# OSJNBb0027B08.31 (Hydrolase), Oryza sativa

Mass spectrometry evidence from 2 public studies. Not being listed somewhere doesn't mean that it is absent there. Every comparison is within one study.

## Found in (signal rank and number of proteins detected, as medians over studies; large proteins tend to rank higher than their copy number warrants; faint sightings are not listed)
• leaf	rank 3200 of 7700 (2 studies, 3200 to 3300)
• seed	rank 3900 of 6000 (1 study)

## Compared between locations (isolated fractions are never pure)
• seed vs leaf, in Oryza sativa: 1.6× lower (n=3)